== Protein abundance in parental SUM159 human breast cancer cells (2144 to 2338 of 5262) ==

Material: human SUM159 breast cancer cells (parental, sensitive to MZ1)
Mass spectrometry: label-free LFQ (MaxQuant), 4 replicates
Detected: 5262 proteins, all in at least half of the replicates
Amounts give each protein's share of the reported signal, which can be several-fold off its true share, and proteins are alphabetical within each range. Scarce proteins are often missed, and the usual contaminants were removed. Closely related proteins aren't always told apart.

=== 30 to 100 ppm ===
Alanyl-tRNA editing protein Aarsd1 (AARSD1) [Q9BTE6]; L-aminoadipate-semialdehyde dehydrogenase-phosphopantetheinyl transferase (AASDHPPT) [Q9NRN7]; Multidrug resistance-associated protein 1 (ABCC1) [P33527]; Long-chain-fatty-acid--CoA ligase 1 (ACSL1) [P33121]; Aldehyde dehydrogenase X, mitochondrial (ALDH1B1) [P30837]; AP-3 complex subunit sigma-1 (AP3S1) [Q92572]; Apolipoprotein L2 (APOL2) [Q9BQE5]; AT-rich interactive domain-containing protein 1A (ARID1A) [O14497].
Outer mitochondrial transmembrane helix translocase (ATAD1) [Q8NBU5]; ATPase family AAA domain-containing protein 3B (ATAD3B) [Q5T9A4]; Autophagy-related protein 9A (ATG9A) [Q7Z3C6]; Renin receptor (ATP6AP2) [O75787]; Lipid droplet-regulating VLDL assembly factor AUP1 (AUP1) [Q9Y679]; Apoptosis regulator BAX (BAX) [Q07812]; BRO1 domain-containing protein BROX (BROX) [Q5VW32]; Coiled-coil domain-containing protein 180 (CCDC180) [Q9P1Z9].
CD99 antigen-like protein 2 (CD99L2) [Q8TCZ2]; Serine/threonine-protein kinase MRCK beta (CDC42BPB) [Q9Y5S2]; CUGBP Elav-like family member 1 (CELF1) [Q92879]; Chromosome alignment-maintaining phosphoprotein 1 (CHAMP1) [Q96JM3]; Coiled-coil-helix-coiled-coil-helix domain-containing protein 2 (CHCHD2/CHCHD2P9) [Q9Y6H1]; Protein cholesin (CHLSN) [Q9BRJ6]; Inhibitor of nuclear factor kappa-B kinase subunit alpha (CHUK) [O15111]; Probable cytosolic iron-sulfur protein assembly protein CIAO1 (CIAO1) [O76071].
CLIP-associating protein 2 (CLASP2) [O75122]; Conserved oligomeric Golgi complex subunit 2 (COG2) [Q14746]; Conserved oligomeric Golgi complex subunit 3 (COG3) [Q96JB2]; Cullin-2 (CUL2) [Q13617]; Lariat debranching enzyme (DBR1) [Q9UK59]; DCN1-like protein 5 (DCUN1D5) [Q9BTE7]; Probable ATP-dependent RNA helicase DDX10 (DDX10) [Q13206]; Probable ATP-dependent RNA helicase DDX52 (DDX52) [Q9Y2R4].
Derlin-1 (DERL1) [Q9BUN8]; Delta(24)-sterol reductase (DHCR24) [Q15392]; Deoxyhypusine synthase (DHPS) [P49366]; ATP-dependent DNA/RNA helicase DHX36 (DHX36) [Q9H2U1]; DnaJ homolog subfamily C member 11 (DNAJC11) [Q9NVH1]; Dedicator of cytokinesis protein 10 (DOCK10) [Q96BY6]; Dolichol-phosphate mannosyltransferase subunit 1 (DPM1) [O60762]; Protein dpy-30 homolog (DPY30) [Q9C005].
Dihydropyrimidinase-related protein 3 (DPYSL3) [Q14195]; Enhancer of mRNA-decapping protein 3 (EDC3) [Q96F86]; Zinc phosphodiesterase ELAC protein 2 (ELAC2) [Q9BQ52]; Echinoderm microtubule-associated protein-like 2 (EML2) [O95834]; Ephrin type-B receptor 2 (EPHB2) [P29323]; Erbin (ERBIN) [Q96RT1]; ELKS/Rab6-interacting/CAST family member 1 (ERC1) [Q8IUD2]; Endoplasmic reticulum-Golgi intermediate compartment protein 3 (ERGIC3) [Q9Y282].
Endoplasmic reticulum lectin 1 (ERLEC1) [Q96DZ1]; Exosome complex component RRP46 (EXOSC5) [Q9NQT4]; Exosome complex component RRP45 (EXOSC9) [Q06265]; Protein FAM91A1 (FAM91A1) [Q658Y4]; Squalene synthase (FDFT1) [P37268]; Mitochondrial fission 1 protein (FIS1) [Q9Y3D6]; Protein farnesyltransferase/geranylgeranyltransferase type-1 subunit alpha (FNTA) [P49354]; Forkhead box protein K1 (FOXK1) [P85037].
Protein FRG1 (FRG1) [Q14331]; N-acetylgalactosaminyltransferase 7 (GALNT7) [Q86SF2]; Glutamine amidotransferase-like class 1 domain-containing protein 3, mitochondrial (GATD3) [P0DPI2]; Gem-associated protein 4 (GEMIN4) [P57678]; Golgi to ER traffic protein 4 homolog (GET4) [Q7L5D6]; Alpha-galactosidase A (GLA) [P06280]; Bifunctional UDP-N-acetylglucosamine 2-epimerase/N-acetylmannosamine kinase (GNE) [Q9Y223]; Nucleolar GTP-binding protein 2 (GNL2) [Q13823].
Glucosamine 6-phosphate N-acetyltransferase (GNPNAT1) [Q96EK6]; Glycogen synthase kinase-3 beta (GSK3B) [P49841]; General transcription factor 3C polypeptide 4 (GTF3C4) [Q9UKN8]; Histone deacetylase 2 (HDAC2) [Q92769]; Protein HEXIM1 (HEXIM1) [O94992]; Protein HGH1 homolog (HGH1) [Q9BTY7]; 3-hydroxyisobutyryl-CoA hydrolase, mitochondrial (HIBCH) [Q6NVY1]; Immunoglobulin-binding protein 1 (IGBP1) [P78318].
Importin-8 (IPO8) [O15397]; Isovaleryl-CoA dehydrogenase, mitochondrial (IVD) [P26440]; KN motif and ankyrin repeat domain-containing protein 2 (KANK2) [Q63ZY3]; Trans-3-hydroxy-L-proline dehydratase (L3HYPDH) [Q96EM0]; Glutathione S-transferase LANCL1 (LANCL1) [O43813]; La-related protein 4B (LARP4B) [Q92615]; Lipid droplet-associated hydrolase (LDAH) [Q9H6V9]; Protein lin-7 homolog C (LIN7C) [Q9NUP9].
Cell growth-regulating nucleolar protein (LYAR) [Q9NX58]; Alpha-mannosidase 2 (MAN2A1) [Q16706]; Large ribosomal subunit protein bL21m (MRPL21) [Q7Z2W9]; Large ribosomal subunit protein uL23m (MRPL23) [Q16540]; Large ribosomal subunit protein mL38 (MRPL38) [Q96DV4]; Large ribosomal subunit protein mL44 (MRPL44) [Q9H9J2]; Large ribosomal subunit protein mL49 (MRPL49) [Q13405]; Large ribosomal subunit protein mL50 (MRPL50) [Q8N5N7].
Methylsterol monooxygenase 1 (MSMO1) [Q15800]; Metaxin-1 (MTX1) [Q13505]; Unconventional myosin-Ie (MYO1E) [Q12965]; N-acetyl-D-glucosamine kinase (NAGK) [Q9UJ70]; NBAS subunit of NRZ tethering complex (NBAS) [A2RRP1]; SH2/SH3 adapter protein NCK1 (NCK1) [P16333]; Protein NDRG3 (NDRG3) [Q9UGV2]; NADH dehydrogenase [ubiquinone] 1 beta subcomplex subunit 4 (NDUFB4) [O95168].
NADH dehydrogenase [ubiquinone] flavoprotein 2, mitochondrial (NDUFV2) [P19404]; Neurofibromin (NF1) [P21359]; Neuroguidin (NGDN) [Q8NEJ9]; NIF3-like protein 1 (NIF3L1) [Q9GZT8]; 60S ribosome subunit biogenesis protein NIP7 homolog (NIP7) [Q9Y221]; Nucleolar protein 3 (NOL3) [O60936]; Neuroplastin (NPTN) [Q9Y639]; ADP-ribose pyrophosphatase, mitochondrial (NUDT9) [Q9BW91].
Nucleoporin NUP188 (NUP188) [Q5SRE5]; Protein O-GlcNAcase (OGA) [O60502]; Oxysterol-binding protein-related protein 8 (OSBPL8) [Q9BZF1]; tRNA N6-adenosine threonylcarbamoyltransferase (OSGEP) [Q9NPF4]; Mitochondrial inner membrane protein OXA1L (OXA1L) [Q15070]; Bifunctional 3'-phosphoadenosine 5'-phosphosulfate synthase 1 (PAPSS1) [O43252]; Beta-parvin (PARVB) [Q9HBI1]; Protein polybromo-1 (PBRM1) [Q86U86].
Pericentriolar material 1 protein (PCM1) [Q15154]; Protein disulfide-isomerase A5 (PDIA5) [Q14554]; Prefoldin subunit 4 (PFDN4) [Q9NQP4]; PH-interacting protein (PHIP) [Q8WWQ0]; Phosphatidylinositol 4-kinase type 2-alpha (PI4K2A) [Q9BTU6]; Putative phospholipase B-like 2 (PLBD2) [Q8NHP8]; 1-phosphatidylinositol 4,5-bisphosphate phosphodiesterase gamma-1 (PLCG1) [P19174]; 5'-3' exonuclease PLD3 (PLD3) [Q8IV08].
Pyridoxal phosphate homeostasis protein (PLPBP) [O94903]; DNA-directed RNA polymerase I subunit RPA1 (POLR1A) [O95602]; DNA-directed RNA polymerases I, II, and III subunit RPABC1 (POLR2E) [P19388]; DNA-directed RNA polymerases I, II, and III subunit RPABC5 (POLR2L) [P62875]; Serum paraoxonase/arylesterase 2 (PON2) [Q15165]; Suppressor of SWI4 1 homolog (PPAN) [Q9NQ55]; Serine/threonine-protein phosphatase 4 catalytic subunit (PPP4C) [P60510]; PRA1 family protein 2 (PRAF2) [O60831].
cAMP-dependent protein kinase catalytic subunit alpha (PRKACA) [P17612]; Protein kinase C alpha type (PRKCA) [P17252]; Protein arginine N-methyltransferase 3 (PRMT3) [O60678]; Endothelial protein C receptor (PROCR) [Q9UNN8]; Pre-mRNA-splicing factor 38A (PRPF38A) [Q8NAV1]; Proteasome assembly chaperone 3 (PSMG3) [Q9BT73]; Prostaglandin E synthase (PTGES) [O14684]; Putative peptidyl-tRNA hydrolase PTRHD1 (PTRHD1) [Q6GMV3].
Periodic tryptophan protein 1 homolog (PWP1) [Q13610]; Sulfhydryl oxidase 2 (QSOX2) [Q6ZRP7]; Ras-related protein Rab-5A (RAB5A) [P20339]; Ras-related protein Rab-9A (RAB9A) [P51151]; Ras GTPase-activating protein 1 (RASA1) [P20936]; Ribonucleoprotein PTB-binding 1 (RAVER1) [Q8IY67]; Replication factor C subunit 1 (RFC1) [P35251]; Replication factor C subunit 3 (RFC3) [P40938].
Chaperone Ric-8A (RIC8A) [Q9NPQ8]; Ribosome production factor 2 homolog (RPF2) [Q9H7B2]; Ribonuclease P protein subunit p30 (RPP30) [P78346]; Ras-related protein R-Ras (RRAS) [P10301]; Scaffold attachment factor B2 (SAFB2) [Q14151]; Histone deacetylase complex subunit SAP18 (SAP18) [O00422]; Serpin B8 (SERPINB8) [P50452]; Splicing factor 3B subunit 5 (SF3B5) [Q9BWJ5].
Sphingosine-1-phosphate lyase 1 (SGPL1) [O95470]; Sigma non-opioid intracellular receptor 1 (SIGMAR1) [Q99720]; Sodium-coupled neutral amino acid symporter 2 (SLC38A2) [Q96QD8]; SWI/SNF-related matrix-associated actin-dependent regulator of chromatin subfamily B member 1 (SMARCB1) [Q12824]; Synaptosomal-associated protein 23 (SNAP23) [O00161]; Synaptosomal-associated protein 29 (SNAP29) [O95721]; SPRY domain-containing protein 4 (SPRYD4) [Q8WW59]; Serine/arginine-rich splicing factor 5 (SRSF5) [Q13243].
STAM-binding protein (STAMBP) [O95630]; Signal transducer and activator of transcription 6 (STAT6) [P42226]; Striatin (STRN) [O43815]; Syntaxin-4 (STX4) [Q12846]; Inactive C-alpha-formylglycine-generating enzyme 2 (SUMF2) [Q8NBJ7]; ATP-dependent RNA helicase SUPV3L1, mitochondrial (SUPV3L1) [Q8IYB8]; FAST kinase domain-containing protein 4 (TBRG4) [Q969Z0]; TRPM8 channel-associated factor 1 (TCAF1) [Q9Y4C2].
Cytotoxic granule associated RNA binding protein TIA1 (TIA1) [P31483]; TIP41-like protein (TIPRL) [O75663]; Transmembrane emp24 domain-containing protein 4 (TMED4) [Q7Z7H5]; Transmembrane emp24 domain-containing protein 5 (TMED5) [Q9Y3A6]; Transmembrane protein 14C (TMEM14C) [Q9P0S9]; Toll-interacting protein (TOLLIP) [Q9H0E2]; Target of Myb1 membrane trafficking protein (TOM1) [O60784]; Torsin-1A (TOR1A) [O14656].
Torsin-1A-interacting protein 2 (TOR1AIP2) [Q8NFQ8]; Trafficking protein particle complex subunit 3 (TRAPPC3) [O43617]; Tripartite motif-containing protein 16 (TRIM16) [O95361]; Thymidylate synthase (TYMS) [P04818]; Ubiquitin-conjugating enzyme E2 T (UBE2T) [Q9NPD8]; Ubiquitin conjugation factor E4 A (UBE4A) [Q14139]; E3 ubiquitin-protein ligase UBR5 (UBR5) [O95071]; Cytochrome b-c1 complex subunit 9 (UQCR10) [Q9UDW1].
U3 small nucleolar RNA-associated protein 18 homolog (UTP18) [Q9Y5J1]; Vacuolar protein sorting-associated protein 28 homolog (VPS28) [Q9UK41]; von Willebrand factor A domain-containing protein 8 (VWA8) [A3KMH1]; Actin-binding protein WASF2 (WASF2) [Q9Y6W5]; WD repeat and HMG-box DNA-binding protein 1 (WDHD1) [O75717]; WD repeat-containing protein 18 (WDR18) [Q9BV38]; WD repeat-containing protein 5 (WDR5) [P61964]; Pre-mRNA-splicing factor SYF1 (XAB2) [Q9HCS7].
DNA repair protein XRCC1 (XRCC1) [P18887]; Tyrosine--tRNA ligase, mitochondrial (YARS2) [Q9Y2Z4]; ATP-dependent zinc metalloprotease YME1L1 (YME1L1) [Q96TA2].